**Sus scrofa Synaptic vesicle membrane protein VAT-1 homolog-like (VAT1L) [ENSSSCP00000002910]**

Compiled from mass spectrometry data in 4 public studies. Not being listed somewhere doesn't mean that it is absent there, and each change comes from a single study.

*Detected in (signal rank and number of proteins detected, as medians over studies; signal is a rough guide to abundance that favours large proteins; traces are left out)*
* caudate nucleus	#200 of 5100 (1 study)
* pituitary gland	#410 of 6400 (1 study)
* cerebral cortex	#380 of 4600 (1 study)
* pancreas	#2800 of 6900 (1 study)
* right atrium	#3200 of 5200 (1 study)
* left atrium	#3600 of 5200 (1 study)